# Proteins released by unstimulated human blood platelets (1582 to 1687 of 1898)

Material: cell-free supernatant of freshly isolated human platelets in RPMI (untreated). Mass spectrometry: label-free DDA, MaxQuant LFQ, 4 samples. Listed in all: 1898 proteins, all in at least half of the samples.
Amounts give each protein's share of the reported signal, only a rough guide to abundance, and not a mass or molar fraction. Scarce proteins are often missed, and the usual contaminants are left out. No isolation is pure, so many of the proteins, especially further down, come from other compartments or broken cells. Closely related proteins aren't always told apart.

Rank,Gene name,Protein,Amount (ppm),Seen in,Usual location
1582,PHPT1,14 kDa phosphohistidine phosphatase,5,3/4,cytoplasm
1583,HECTD3,E3 ubiquitin-protein ligase HECTD3,5,3/4,cytoplasm and perinuclear region
1584,AP1S1,AP-1 complex subunit sigma-1A,5,2/4,Golgi and cytoplasmic vesicle membrane
1585,BAG2,BAG family molecular chaperone regulator 2,4.9,2/4,
1586,ORMDL3/ORMDL1/ORMDL2,ORM1-like protein 3,4.9,3/4,endoplasmic reticulum
1587,DNMT1,DNA (cytosine-5)-methyltransferase 1,4.9,2/4,nucleus
1588,NRBP1,Nuclear receptor-binding protein,4.9,2/4,cytoplasm and cell cortex
1589,UBR4,E3 ubiquitin-protein ligase UBR4,4.9,4/4,cytoplasm and cytoskeleton
1590,EHD4,EH domain-containing protein 4,4.9,3/4,early endosome membrane and recycling endosome membrane
1591,CBS,Cystathionine beta-synthase,4.9,2/4,cytoplasm and nucleus
1592,EIF6,Eukaryotic translation initiation factor 6,4.9,3/4,cytoplasm and nucleus
1593,SF3B3,Splicing factor 3B subunit 3,4.9,3/4,nucleus
1594,KPNA3,Importin subunit alpha-4,4.9,4/4,cytoplasm and nucleus
1595,ATP6V1E1,V-type proton ATPase subunit E 1,4.9,2/4,apical cell membrane and cytoplasmic vesicle
1596,TRNT1,"CCA tRNA nucleotidyltransferase 1, mitochondrial",4.9,2/4,mitochondrion and cytoplasm
1597,SCP2,Sterol carrier protein 2,4.9,2/4,peroxisome and cytoplasm
1598,LSM4,U6 snRNA-associated Sm-like protein LSm4,4.8,4/4,nucleus
1599,TMED7,Transmembrane emp24 domain-containing protein 7,4.8,3/4,endoplasmic reticulum and Golgi
1600,IGHV5-51,Immunoglobulin heavy variable 5-51,4.8,2/4,secreted and cell membrane
1601,BROX,BRO1 domain-containing protein BROX,4.8,2/4,nucleus
1602,DAB2,Disabled homolog 2,4.8,2/4,cytoplasm and cytoplasmic vesicle
1603,HIBCH,"3-hydroxyisobutyryl-CoA hydrolase, mitochondrial",4.8,3/4,mitochondrion
1604,IGFBP4,Insulin-like growth factor-binding protein 4,4.7,2/4,secreted
1605,ATE1,Arginyl-tRNA--protein transferase 1,4.7,2/4,nucleus and cytoplasm
1606,MBL2,Mannose-binding protein C,4.7,2/4,secreted
1607,EIF5B,Eukaryotic translation initiation factor 5B,4.7,4/4,cytoplasm
1608,GART,Trifunctional purine biosynthetic protein adenosine-3,4.7,4/4,
1609,GNS,N-acetylglucosamine-6-sulfatase,4.6,4/4,lysosome
1610,STAMBP,STAM-binding protein,4.6,3/4,nucleus and membrane
1611,PGAM5,"Serine/threonine-protein phosphatase PGAM5, mitochondrial",4.6,2/4,mitochondrion
1612,DKK1,Dickkopf-related protein 1,4.6,2/4,secreted
1613,EIF3G,Eukaryotic translation initiation factor 3 subunit G,4.6,3/4,cytoplasm and nucleus
1614,RPL3,Large ribosomal subunit protein uL3,4.6,3/4,nucleus and nucleolus
1615,MVD,Diphosphomevalonate decarboxylase,4.6,3/4,cytoplasm
1616,RAB3GAP1,Rab3 GTPase-activating protein catalytic subunit,4.6,3/4,cytoplasm and endoplasmic reticulum
1617,STAT5B,Signal transducer and activator of transcription 5B,4.6,2/4,cytoplasm and nucleus
1618,ACSS1,"Acetyl-coenzyme A synthetase 2-like, mitochondrial",4.6,2/4,mitochondrion
1619,CARS1,"Cysteine--tRNA ligase, cytoplasmic",4.5,4/4,cytoplasm
1620,RPS3A,Small ribosomal subunit protein eS1,4.5,3/4,cytoplasm and nucleus
1621,SPTA1,"Spectrin alpha chain, erythrocytic 1",4.5,3/4,cytoplasm and cytoskeleton
1622,USP47,Ubiquitin carboxyl-terminal hydrolase 47,4.5,2/4,cytoplasm
1623,NONO,Non-POU domain-containing octamer-binding protein,4.5,2/4,nucleus and nucleolus
1624,HMGB2,High mobility group protein B2,4.5,4/4,nucleus and chromosome
1625,CRBN,Protein cereblon,4.4,4/4,cytoplasm and nucleus
1626,OSTF1,Osteoclast-stimulating factor 1,4.4,2/4,cytoplasm
1627,C2orf88,Small membrane A-kinase anchor protein,4.4,2/4,cell membrane
1628,TRPC6,Short transient receptor potential channel 6,4.4,3/4,cell membrane
1629,SLC2A1,"Solute carrier family 2, facilitated glucose transporter member 1",4.4,3/4,cell membrane and melanosome
1630,GUCY1B1,Guanylate cyclase soluble subunit beta-1,4.4,4/4,cytoplasm
1631,PSMC1,26S proteasome regulatory subunit 4,4.4,3/4,cytoplasm and nucleus
1632,NAE1,NEDD8-activating enzyme E1 regulatory subunit,4.3,2/4,cell membrane
1633,INPP5B,"Type II inositol 1,4,5-trisphosphate 5-phosphatase",4.3,2/4,cytoplasm and cytosol
1634,HNRNPC,Heterogeneous nuclear ribonucleoproteins C1/C2,4.3,3/4,nucleus
1635,ACYP1,Acylphosphatase-1,4.3,3/4,
1636,PPP1R12C,Protein phosphatase 1 regulatory subunit 12C,4.3,2/4,cytoplasm and cytoskeleton
1637,ADPRH,ADP-ribosylhydrolase ARH1,4.3,4/4,
1638,OXR1,Oxidation resistance protein 1,4.3,3/4,mitochondrion
1639,AGFG1,Arf-GAP domain and FG repeat-containing protein 1,4.2,2/4,nucleus and cytoplasmic vesicle
1640,PUF60,Poly(U)-binding-splicing factor PUF60,4.2,2/4,nucleus
1641,DDX39B,Spliceosome RNA helicase DDX39B,4.2,4/4,nucleus and cytoplasm
1642,FARSA,Phenylalanine--tRNA ligase alpha subunit,4.2,3/4,cytoplasm
1643,ATL1,Atlastin-1,4.2,2/4,endoplasmic reticulum and Golgi
1644,ATP2C1,Calcium-transporting ATPase type 2C member 1,4.2,2/4,Golgi
1645,SCAMP3,Secretory carrier-associated membrane protein 3,4.2,2/4,membrane
1646,TESC,Calcineurin B homologous protein 3,4.2,4/4,nucleus and cytoplasm
1647,PRMT5,Protein arginine N-methyltransferase 5,4.1,3/4,cytoplasm and nucleus
1648,PLCB3,"1-phosphatidylinositol 4,5-bisphosphate phosphodiesterase beta-3",4.1,2/4,cytoplasm and membrane
1649,SEC62,Translocation protein SEC62,4.1,2/4,endoplasmic reticulum
1650,CIAPIN1,Anamorsin,4.1,3/4,cytoplasm and nucleus
1651,EPRS1,Bifunctional glutamate/proline--tRNA ligase,4.1,4/4,cytoplasm and cytosol
1652,TTLL12,Tubulin--tyrosine ligase-like protein 12,4.1,4/4,cytoplasm and midbody
1653,MARS1,"Methionine--tRNA ligase, cytoplasmic",4.1,4/4,cytoplasm and cytosol
1654,METAP2,Methionine aminopeptidase 2,4.1,3/4,cytoplasm
1655,HSPA4L,Heat shock 70 kDa protein 4L,4.1,2/4,cytoplasm and nucleus
1656,UPF1,Regulator of nonsense transcripts 1,4,4/4,cytoplasm and p-body
1657,QARS1,Glutamine--tRNA ligase,4,4/4,cytoplasm and cytosol
1658,PTPN7,Tyrosine-protein phosphatase non-receptor type 7,4,2/4,cytoplasm and cytoskeleton
1659,DUT,"Deoxyuridine 5'-triphosphate nucleotidohydrolase, mitochondrial",4,4/4,nucleus and mitochondrion
1660,PAPSS1,Bifunctional 3'-phosphoadenosine 5'-phosphosulfate synthase 1,4,2/4,
1661,SLC25A24,Mitochondrial adenyl nucleotide antiporter SLC25A24,4,2/4,mitochondrion
1662,EIF3A,Eukaryotic translation initiation factor 3 subunit A,4,4/4,cytoplasm
1663,FCGBP,IgGFc-binding protein,3.9,3/4,secreted
1664,DDX5,Probable ATP-dependent RNA helicase DDX5,3.9,4/4,nucleus and nucleolus
1665,CSDE1,Cold shock domain-containing protein E1,3.9,4/4,cytoplasm and stress granule
1666,GMPPA,Mannose-1-phosphate guanylyltransferase regulatory subunit alpha,3.9,2/4,cytoplasm
1667,WDR77,Methylosome protein WDR77,3.9,3/4,nucleus and cytoplasm
1668,BICD2,Protein bicaudal D homolog 2,3.9,2/4,Golgi and cytoplasm
1669,PPP6C,Serine/threonine-protein phosphatase 6 catalytic subunit,3.9,2/4,mitochondrion and cytoplasm
1670,ALDH4A1,"Delta-1-pyrroline-5-carboxylate dehydrogenase, mitochondrial",3.9,3/4,mitochondrion
1671,HLA-E,"HLA class I histocompatibility antigen, alpha chain E",3.8,2/4,cell membrane and Golgi
1672,APMAP,Adipocyte plasma membrane-associated protein,3.8,2/4,membrane
1673,CNPY3,Protein canopy homolog 3,3.8,3/4,endoplasmic reticulum
1674,EPN1,Epsin-1,3.8,2/4,cytoplasm and cell membrane
1675,FGD3,"FYVE, RhoGEF and PH domain-containing protein 3",3.7,2/4,cytoplasm and cytoskeleton
1676,RCC2,Protein RCC2,3.7,3/4,nucleus and nucleolus
1677,NCK1,SH2/SH3 adapter protein NCK1,3.7,2/4,cytoplasm and endoplasmic reticulum
1678,DPP9,Dipeptidyl peptidase 9,3.7,3/4,cytoplasm and cytosol
1679,ILF3,Interleukin enhancer-binding factor 3,3.7,3/4,nucleus and nucleolus
1680,EIF2A,Eukaryotic translation initiation factor 2A,3.7,2/4,
1681,HNRNPUL2,Heterogeneous nuclear ribonucleoprotein U-like protein 2,3.7,3/4,nucleus
1682,FARSB,Phenylalanine--tRNA ligase beta subunit,3.7,4/4,cytoplasm
1683,HNRNPA2B1,Heterogeneous nuclear ribonucleoproteins A2/B1,3.7,4/4,nucleus and nucleoplasm
1684,PCNP,PEST proteolytic signal-containing nuclear protein,3.6,4/4,nucleus
1685,NUDCD1,NudC domain-containing protein 1,3.6,2/4,cytoplasm and nucleus
1686,RRM1,Ribonucleoside-diphosphate reductase large subunit,3.6,2/4,cytoplasm
1687,CUL5,Cullin-5,3.6,2/4,nucleus